**Plasma lipids of pregnant mice two hours after intratracheal vehicle instillation (positive-mode lipidomics) (1 to 171 of 685)**

Pregnant C57BL/6 mice at gestation day 17 were given a vehicle instillation into the trachea under isoflurane anaesthesia. They were the controls for a study of maternal lung inflammation caused by bacterial lipopolysaccharide. Two hours later the dams were anaesthetised with a tiletamine, zolazepam, xylazine and fentanyl mixture, and blood was drawn from the heart into EDTA. Lipids were extracted from the plasma and measured by reversed-phase LC with ion-mobility QTOF mass spectrometry in positive ion mode.

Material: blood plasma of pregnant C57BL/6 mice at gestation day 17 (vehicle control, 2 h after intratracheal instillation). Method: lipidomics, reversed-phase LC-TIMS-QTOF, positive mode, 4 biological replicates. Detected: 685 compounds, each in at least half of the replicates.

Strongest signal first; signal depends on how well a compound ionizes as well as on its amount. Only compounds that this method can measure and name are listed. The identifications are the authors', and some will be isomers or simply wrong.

rank	molecule	found_in
1	PC 34:2	4/4
2	PC 36:2	4/4
3	PC 16:0_22:6	4/4
4	PC 40:6	4/4
5	TG 16:0_18:1_18:2	4/4
6	LPC 18:0	4/4
7	PC 36:4	4/4
8	TG 16:0_18:2_18:2	4/4
9	PC 18:0_20:4	4/4
10	TG 16:0_18:1_18:1	4/4
11	LPC 16:0	4/4
12	PC 38:5	4/4
13	TG 16:0_18:2_20:4	4/4
14	TG 16:0_18:1_20:4	4/4
15	PC 40:5	4/4
16	TG 18:1_18:2_20:4	4/4
17	PC 16:0_18:1	4/4
18	TG 18:1_18:2_18:2	4/4
19	TG 18:1_18:1_18:2	4/4
20	TG 18:2_20:4_20:4	4/4
21	TG 18:1_18:1_20:4	4/4
22	TG 16:0_18:2_22:6	4/4
23	TG 16:0_18:1_20:2	4/4
24	PC 18:0_18:1	4/4
25	TG 16:0_18:2_18:3	4/4
26	TG 16:0_18:2_22:5	4/4
27	SM 34:1;O2	4/4
28	TG 16:0_18:0_18:1	4/4
29	TG 18:1_20:4_20:4	4/4
30	TG 18:2_18:2_20:4	4/4
31	SM 42:2;O2	4/4
32	TG 18:2_18:2_18:3	4/4
33	TG 16:0_16:1_18:2	4/4
34	LPC 18:2	4/4
35	TG 16:0_16:0_18:1	4/4
36	TG 16:0_16:0_18:2	4/4
37	TG 16:0_18:1_22:4	4/4
38	TG 18:0_18:1_18:1	4/4
39	PC 18:2_18:2	4/4
40	TG 18:2_18:3_20:4	4/4
41	PC 16:0_16:0	4/4
42	TG 16:0_20:4_22:6	4/4
43	LPC 20:4	4/4
44	PC 36:3	4/4
45	PC 38:6	4/4
46	TG 16:0_18:2_20:5	4/4
47	TG 18:3_20:4_20:4	4/4
48	PC 38:4	4/4
49	PC 38:3	4/4
50	PC 34:3	4/4
51	LPC 18:1	4/4
52	TG 18:2_20:4_22:6	4/4
53	SM 40:1;O2	4/4
54	SM 42:1;O2	4/4
55	SM 42:3;O2	4/4
56	PC 40:4	4/4
57	TG 18:1_20:4_22:6	4/4
58	PI 38:4	4/4
59	TG 16:0_16:0_22:6	4/4
60	LPC 22:6	4/4
61	PE 18:0_20:4	4/4
62	TG 18:1_18:1_22:6	4/4
63	TG 16:0_18:3_22:6	4/4
64	TG 16:0_16:0_20:4	4/4
65	PC 36:5	4/4
66	TG 14:0_18:2_18:2	4/4
67	PE 16:0_22:6	4/4
68	TG 16:0_18:0_22:6	4/4
69	TG 20:4_20:4_22:6	4/4
70	CE 22:6	4/4
71	TG 16:0_18:0_20:4	4/4
72	PC 40:7	4/4
73	CE 18:2	4/4
74	TG 16:0_18:1_24:6	4/4
75	TG 16:0_18:2_24:6	4/4
76	TG 18:0_18:0_18:1	4/4
77	TG 16:0_16:0_18:0	4/4
78	TG 14:0_16:0_18:2	4/4
79	TG 16:0_22:5_22:5	4/4
80	TG 16:1_20:4_20:5	4/4
81	SM 20:1;O2/21:0	4/4
82	TG 17:1_18:1_18:1	4/4
83	TG 15:0_18:1_18:2	4/4
84	TG 17:0_18:1_18:1	4/4
85	PC 34:1	4/4
86	TG 16:0_17:1_18:1	4/4
87	PC 34:0	4/4
88	SM 34:2;O2	4/4
89	SM 36:1;O2	4/4
90	PC 36:1	4/4
91	PC 19:0_18:4	4/4
92	TG 18:1_18:2_20:1	4/4
93	TG 14:0_16:0_18:1	4/4
94	PC O-36:4	4/4
95	TG 16:0_16:0_18:3	3/4
96	CE 20:4	4/4
97	PE 36:4	4/4
98	TG 18:2_18:3_18:3	4/4
99	PE 38:5	4/4
100	PC 17:0_18:2	4/4
101	TG 18:1_18:1_20:1	4/4
102	DG 18:1_18:2	4/4
103	TG 16:0_17:0_18:1	4/4
104	PC 38:7	4/4
105	TG 18:0_18:4_18:4	4/4
106	TG 18:3_20:4_22:6	4/4
107	TG 16:0_18:0_18:0	4/4
108	TG 20:2_20:4_20:4	4/4
109	PI 36:4	4/4
110	TG 20:3_20:4_20:4	4/4
111	LPE 18:0	4/4
112	TG 20:4_20:4_22:5	4/4
113	TG 15:0_18:2_18:2	4/4
114	PE 36:2	4/4
115	TG 18:2_18:2_18:2	4/4
116	TG 14:0_16:0_18:0	4/4
117	TG 17:0_18:2_18:2	4/4
118	PE 18:0_22:6	4/4
119	LPC 17:0	4/4
120	SM 40:2;O2	4/4
121	TG 14:0_16:0_20:4	4/4
122	PC 19:0_18:2	4/4
123	TG 16:0_20:5_22:6	4/4
124	PC 40:8	4/4
125	TG 18:0_18:1_20:1	4/4
126	PC 18:2_18:3	4/4
127	Cer 18:1;O2/24:0	4/4
128	DG 18:1_20:4	4/4
129	Cer 18:1;O2/24:1	4/4
130	DG 18:2_18:2	4/4
131	PC O-38:5	4/4
132	PE 40:5	4/4
133	PC O-34:1	4/4
134	PC 38:2	4/4
135	TG 16:0_16:3_18:2	4/4
136	DG 18:2_20:4	4/4
137	DG 16:0_18:2	4/4
138	SM 20:1;O2/13:0	4/4
139	TG 15:0_16:0_18:2	4/4
140	TG 18:1_22:6_22:6	4/4
141	PC O-38:4	4/4
142	SM 38:1;O2	4/4
143	TG 20:4_20:4_22:4	4/4
144	TG 14:0_18:2_18:3	4/4
145	TG 20:1_20:4_20:4	4/4
146	PC 32:0	4/4
147	TG 20:4_22:5_22:6	4/4
148	DG 18:1_18:1	4/4
149	TG 16:0_18:4_22:6	4/4
150	PC 32:2	4/4
151	TG 15:0_16:0_18:1	4/4
152	TG O-20:0_16:0_18:2	4/4
153	TG 17:1_18:2_18:2	4/4
154	TG O-18:0_16:0_18:2	4/4
155	LPE 16:0	4/4
156	TG 20:4_20:5_22:6	4/4
157	TG 14:1_18:2_20:4	4/4
158	TG 14:0_16:1_18:2	4/4
159	LPC 18:3	4/4
160	PC 42:6	4/4
161	TG 18:2_20:5_20:5	4/4
162	TG 16:0_16:1_20:4	4/4
163	PC O-38:6	4/4
164	Cer 18:1;O2/22:0	4/4
165	TG 14:0_16:0_22:6	4/4
166	PE 34:2	4/4
167	PC 19:2_18:4	4/4
168	LPC 16:1	4/4
169	TG 18:1_18:1_22:1	4/4
170	PC 14:0_21:1	4/4
171	PC O-34:2	4/4

The strongest signals are diacyl phosphatidylcholines such as PC 34:2, PC 36:2 and PC 16:0_22:6, together with LPC 18:0 and LPC 16:0 and triacylglycerols rich in 16:0, 18:1 and 18:2. This fits mouse plasma, where phosphatidylcholine and triacylglycerol carried on lipoproteins dominate.